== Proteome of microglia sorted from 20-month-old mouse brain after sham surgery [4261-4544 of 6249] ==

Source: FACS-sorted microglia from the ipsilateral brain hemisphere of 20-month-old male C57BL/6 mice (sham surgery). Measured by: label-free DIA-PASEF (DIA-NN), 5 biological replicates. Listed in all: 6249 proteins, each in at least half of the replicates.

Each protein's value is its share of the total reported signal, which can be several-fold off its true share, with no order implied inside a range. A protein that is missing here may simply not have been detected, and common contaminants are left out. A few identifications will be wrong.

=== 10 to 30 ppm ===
gene name,description
Abcd2,ATP-binding cassette sub-family D member 2
Abhd16a,Phosphatidylserine lipase ABHD16A
Abitram,Protein Abitram
Acbd6,Acyl-CoA-binding domain-containing protein 6
Actr8,Actin-related protein 8
Adgrg1,Adhesion G-protein coupled receptor G1
Adnp2,Activity-dependent neuroprotector homeobox protein 2
Alyref2,Aly/REF export factor 2
Amfr,E3 ubiquitin-protein ligase AMFR
Ano10,Anoctamin-10
Ap3m2,AP-3 complex subunit mu-2
Arnt,Aryl hydrocarbon receptor nuclear translocator
Asap1,"Arf-GAP with SH3 domain, ANK repeat and PH domain-containing protein 1"
Asxl2,Putative Polycomb group protein ASXL2
Atad2b,"ATPase family, AAA domain containing 2B"
Atn1,Atrophin-1
Atp7a,Copper-transporting ATPase 1
Avl9,Late secretory pathway protein AVL9 homolog
Bag3,BAG family molecular chaperone regulator 3
Bcas3,BCAS3 microtubule associated cell migration factor
Brap,BRCA1-associated protein
Brpf1,Peregrin
Bud13,BUD13 homolog
Bysl,Bystin
Cald1,Caldesmon 1
Casq2,Calsequestrin-2
Cavin1,Caveolae-associated protein 1
Cc2d1a,Coiled-coil and C2 domain-containing protein 1A
Ccdc91,Coiled-coil domain-containing protein 91
Ccm2,Cerebral cavernous malformations protein 2 homolog
Ccny,Cyclin-Y
Cd22,B-cell receptor CD22
Cd82,CD82 antigen
Cdc23,Cell division cycle protein 23 homolog
Cdk12,Cyclin-dependent kinase 12
Cebpa,CCAAT/enhancer-binding protein alpha
Cebpb,CCAAT/enhancer-binding protein beta
Cep120,Centrosomal protein of 120 kDa
Cep57,Centrosomal protein of 57 kDa
Chdh,"Choline dehydrogenase, mitochondrial"
Chid1,Chitinase domain-containing protein 1
Coa7,Cytochrome c oxidase assembly factor 7
Coq10a,"Coenzyme Q-binding protein COQ10 homolog B, mitochondrial"
Cox7a2l,"Cytochrome c oxidase subunit 7A2-like, mitochondrial"
Cp,Ceruloplasmin
Cpt1a,"Carnitine O-palmitoyltransferase 1, liver isoform"
Crmp1,Dihydropyrimidinase-related protein 1
Crtc3,CREB-regulated transcription coactivator 3
Cul4a,Cullin-4A
D2hgdh,"D-2-hydroxyglutarate dehydrogenase, mitochondrial"
Dag1,Dystroglycan 1
Dcakd,Dephospho-CoA kinase domain-containing protein
Ddx31,ATP-dependent DNA helicase DDX31
Dennd4a,DENN domain containing 4A
Desi1,Desumoylating isopeptidase 1
Dhx35,Probable ATP-dependent RNA helicase DHX35
Dhx8,ATP-dependent RNA helicase DHX8
Diaph1,Protein diaphanous homolog 1
Dimt1,Dimethyladenosine transferase
Dnmt1,DNA (cytosine-5)-methyltransferase 1
Dpysl4,Dihydropyrimidinase-related protein 4
Dynlt1,Dynein light chain Tctex-type 1
Ecsit,"Evolutionarily conserved signaling intermediate in Toll pathway, mitochondrial"
Edem1,ER degradation-enhancing alpha-mannosidase-like protein 1
Ehbp1l1,EH domain-binding protein 1-like protein 1
Ehd1,EH domain-containing protein 1
Eif2b5,Translation initiation factor eIF2B subunit epsilon
Elf2,ETS-related transcription factor Elf-2
Elp1,Elongator complex protein 1
Emb,Embigin
Entpd2,Ectonucleoside triphosphate diphosphohydrolase 2
Erlec1,Endoplasmic reticulum lectin 1
Evi2b,Protein EVI2B
Fabp7,"Fatty acid-binding protein, brain"
Fads1,Acyl-CoA (8-3)-desaturase
Fam20b,Glycosaminoglycan xylosylkinase
Far1,Fatty acyl-CoA reductase 1
Fbxo7,F-box only protein 7
Fhip2a,FHF complex subunit HOOK interacting protein 2A
Filip1l,Filamin A-interacting protein 1-like
Fkbp7,Peptidyl-prolyl cis-trans isomerase FKBP7
Frmd8,FERM domain-containing protein 8
Fryl,FRY like transcription coactivator
Fuca2,Plasma alpha-L-fucosidase
Fundc2,FUN14 domain-containing protein 2
Fxr2,RNA-binding protein FXR2
Galnt12,Polypeptide N-acetylgalactosaminyltransferase 12
Galt,Galactose-1-phosphate uridylyltransferase
Gbp5,Guanylate-binding protein 5
Gde1,Glycerophosphodiester phosphodiesterase 1
Gfer,FAD-linked sulfhydryl oxidase ALR
Ghitm,Growth hormone-inducible transmembrane protein
Glb1l,Beta-galactosidase-1-like protein
Gldc,"Glycine dehydrogenase (decarboxylating), mitochondrial"
Gle1,mRNA export factor GLE1
Gpm6b,Neuronal membrane glycoprotein M6-b
Gtf3c5,General transcription factor 3C polypeptide 5
Hfe,Hereditary hemochromatosis protein homolog
Hikeshi,Protein Hikeshi
Hmbs,Porphobilinogen deaminase
Hps4,BLOC-3 complex member HPS4
Hspa14,Heat shock 70 kDa protein 14
Htatip2,Protein HTATIP2
Htra1,Serine protease HTRA1
Idua,Alpha-L-iduronidase
Ifit2,Interferon-induced protein with tetratricopeptide repeats 2
Ifnar2,Interferon alpha/beta receptor 2
Ift22,Intraflagellar transport protein 22 homolog
Igfbp7,Insulin-like growth factor-binding protein 7
Il6st,Interleukin-6 receptor subunit beta
Ing4,Inhibitor of growth protein 4
Insrr,Insulin receptor-related protein
Ints8,Integrator complex subunit 8
Irgm1,Immunity-related GTPase family M protein 1
Irgm2,Immunity-related GTPase family M protein 2
Itga5,Integrin alpha-5
Itpr3,"Inositol 1,4,5-trisphosphate-gated calcium channel ITPR3"
Kat8,Histone acetyltransferase KAT8
Kdm3a,Lysine-specific demethylase 3A
Klhl13,Kelch-like protein 13
L2hgdh,"L-2-hydroxyglutarate dehydrogenase, mitochondrial"
L3mbtl3,Lethal(3)malignant brain tumor-like protein 3
Lacc1,Purine nucleoside phosphorylase LACC1
Lag3,Lymphocyte activation gene 3 protein
Lair1,Leukocyte-associated immunoglobulin-like receptor 1
Larp7,La-related protein 7
Lclat1,Lysocardiolipin acyltransferase 1
Lin9,Protein lin-9 homolog
Lpcat1,Lysophosphatidylcholine acyltransferase 1
Lrrc40,Leucine-rich repeat-containing protein 40
Lrsam1,E3 ubiquitin-protein ligase LRSAM1
Lsm5,U6 snRNA-associated Sm-like protein LSm5
Mad2l1bp,MAD2L1-binding protein
Man2a2,Alpha-mannosidase 2x
Mark3,MAP/microtubule affinity-regulating kinase 3
Mdm1,Nuclear protein MDM1
Me1,NADP-dependent malic enzyme
Meaf6,Chromatin modification-related protein MEAF6
Med13,Mediator of RNA polymerase II transcription subunit 13
Med17,Mediator of RNA polymerase II transcription subunit 17
Med23,Mediator of RNA polymerase II transcription subunit 23
Med9,Mediator of RNA polymerase II transcription subunit 9
Mnat1,CDK-activating kinase assembly factor MAT1
Mocs3,Adenylyltransferase and sulfurtransferase MOCS3
Mphosph8,M-phase phosphoprotein 8
Mras,Ras-related protein M-Ras
Mrpl13,Large ribosomal subunit protein uL13m
Mrpl17,Large ribosomal subunit protein bL17m
Mrpl18,Large ribosomal subunit protein uL18m
Mrpl19,Large ribosomal subunit protein bL19m
Mrpl50,Large ribosomal subunit protein mL50
Mrps2,Small ribosomal subunit protein uS2m
Mrps27,Small ribosomal subunit protein mS27
Mrps35,Small ribosomal subunit protein mS35
Msl2,E3 ubiquitin-protein ligase MSL2
Msl3,MSL complex subunit 3
Mtmr3,"Phosphatidylinositol-3,5-bisphosphate 3-phosphatase MTMR3"
Mtor,Serine/threonine-protein kinase mTOR
Mvb12b,Multivesicular body subunit 12B
Myo1e,Unconventional myosin-Ie
Naa38,"N-alpha-acetyltransferase 38, NatC auxiliary subunit"
Naprt,Nicotinate phosphoribosyltransferase
Nckap5l,Nck-associated protein 5-like
Nfatc2ip,NFATC2-interacting protein
Nherf2,Na(+)/H(+) exchange regulatory cofactor NHE-RF2
Nif3l1,NIF3-like protein 1
Nkap,NF-kappa-B-activating protein
Noc2l,Nucleolar complex protein 2 homolog
Nol4,Nucleolar protein 4
Nol8,Nucleolar protein 8
Nr2c1,Nuclear receptor subfamily 2 group C member 1
Nsrp1,Nuclear speckle splicing regulatory protein 1
Nudcd1,NudC domain-containing protein 1
Oas1a,2'-5'-oligoadenylate synthase 1A
Olfm1,Noelin
Orai1,Calcium release-activated calcium channel protein 1
Otud4,OTU domain-containing protein 4
Pacs2,Phosphofurin acidic cluster sorting protein 2
Parp2,Poly [ADP-ribose] polymerase 2
Pbx2,Pre-B-cell leukemia transcription factor 2
Pbxip1,Pre-B-cell leukemia transcription factor-interacting protein 1
Pcmtd1,Protein-L-isoaspartate O-methyltransferase domain-containing protein 1
Pcmtd2,Protein-L-isoaspartate O-methyltransferase domain-containing protein 2
Pelp1,"Proline-, glutamic acid- and leucine-rich protein 1"
Pfkfb3,"6-phosphofructo-2-kinase/fructose-2,6-biphosphatase 3"
Pgghg,Protein-glucosylgalactosylhydroxylysine glucosidase
Phf11,PHD finger protein 11
Phyhipl,Phytanoyl-CoA hydroxylase-interacting protein-like
Pi4ka,Phosphatidylinositol 4-kinase alpha
Pi4kb,Phosphatidylinositol 4-kinase beta
Pip4p1,"Type 1 phosphatidylinositol 4,5-bisphosphate 4-phosphatase"
Pkp1,Plakophilin-1
Pla2g7,Platelet-activating factor acetylhydrolase
Pld1,Phospholipase D1
Pofut1,GDP-fucose protein O-fucosyltransferase 1
Poglut2,Protein O-glucosyltransferase 2
Pold3,DNA polymerase delta subunit 3
Polr3c,DNA-directed RNA polymerase III subunit RPC3
Ppcdc,Phosphopantothenoylcysteine decarboxylase
Ppfia1,Ppfia1 protein
Ppox,Protoporphyrinogen oxidase
Ppp4r1,Serine/threonine-protein phosphatase 4 regulatory subunit 1
Ppt2,Lysosomal thioesterase PPT2
Pptc7,Protein phosphatase PTC7 homolog
Ppwd1,Peptidylprolyl isomerase domain and WD repeat-containing protein 1
Ptpn12,Tyrosine-protein phosphatase non-receptor type 12
Ptprz1,Receptor-type tyrosine-protein phosphatase zeta
Pxk,PX domain-containing protein kinase-like protein
Qtrt1,Queuine tRNA-ribosyltransferase catalytic subunit 1
Rab28,Ras-related protein Rab-28
Rad1,Cell cycle checkpoint protein RAD1
Rassf5,Ras association domain-containing protein 5
Rbm19,Probable RNA-binding protein 19
Rbm4,RNA-binding protein 4
Rbp1,Retinol-binding protein 1
Rfxap,Regulatory factor X-associated protein
Rgs19,Regulator of G-protein signaling 19
Ric8a,Chaperone Ric-8A
Rngtt,mRNA-capping enzyme
Rnpc3,RNA-binding region-containing protein 3
Rpa2,Replication protein A 32 kDa subunit
Rrs1,Ribosome biogenesis regulatory protein homolog
Rsbn1,Lysine-specific demethylase 9
Rxra,Retinoic acid receptor RXR-alpha
Sardh,"Sarcosine dehydrogenase, mitochondrial"
Sars2,"Serine--tRNA ligase, mitochondrial"
Scamp2,Secretory carrier-associated membrane protein 2
Sema4d,Semaphorin-4D
Serinc3,Serine incorporator 3
Sh3gl2,Endophilin-A1
Slc25a10,Mitochondrial dicarboxylate carrier
Slc6a1,Sodium- and chloride-dependent GABA transporter 1
Slc7a5,Large neutral amino acids transporter small subunit 1
Slc7a8,Large neutral amino acids transporter small subunit 2
Slc8a1,Sodium/calcium exchanger 1
Smim20,Small integral membrane protein 20
Smyd5,Protein-lysine N-trimethyltransferase SMYD5
Snip1,Smad nuclear-interacting protein 1
Soat1,Sterol O-acyltransferase 1
Sorbs2,Sorbin and SH3 domain-containing protein 2
Sorl1,Sortilin-related receptor
Spg11,Spatacsin
Srpk2,SRSF protein kinase 2
Srpra,Signal recognition particle receptor subunit alpha
Stard3,StAR-related lipid transfer protein 3
Stard5,StAR-related lipid transfer protein 5
Stk38,Serine/threonine-protein kinase 38
Stx18,Syntaxin-18
Synpr,Synaptoporin
Tada3,Transcriptional adapter 3
Tamm41,"Phosphatidate cytidylyltransferase, mitochondrial"
Tbcel,Tubulin-specific chaperone cofactor E-like protein
Tbpl1,TATA box-binding protein-like 1
Tgs1,Trimethylguanosine synthase
Timm21,Mitochondrial import inner membrane translocase subunit Tim21
Tmem19,Transmembrane protein 19
Tmem205,Transmembrane protein 205
Tmod2,Tropomodulin-2
Tnrc6b,Trinucleotide repeat-containing gene 6B protein
Tprkb,EKC/KEOPS complex subunit Tprkb
Trappc5,Trafficking protein particle complex subunit 5
Trim65,E3 ubiquitin-protein ligase TRIM65
Tsr1,Pre-rRNA-processing protein TSR1 homolog
Ttr,Transthyretin
Tut7,Terminal uridylyltransferase 7
Txndc9,Thioredoxin domain-containing protein 9
Ube4b,Ubiquitin conjugation factor E4 B
Usf2,Upstream stimulatory factor 2
Utp6,U3 small nucleolar RNA-associated protein 6 homolog
Uvrag,UV radiation resistance-associated protein
Vrk3,Serine/threonine-protein kinase VRK3
Wdfy2,WD repeat and FYVE domain-containing protein 2
Wdr77,Methylosome protein WDR77
Ybx3,Y-box-binding protein 3
Ythdc1,YTH domain-containing protein 1
Zc3hav1,
Zfp217,Zinc finger protein 217
Zfp90,Zinc finger protein 90
Zkscan3,Zinc finger protein with KRAB and SCAN domains 3
Znf143,Zinc finger protein 143
Znf451,E3 SUMO-protein ligase ZNF451
Znf524,Zinc finger protein 524
Znf668,Zinc finger protein 668
Znf691,Zinc finger protein 691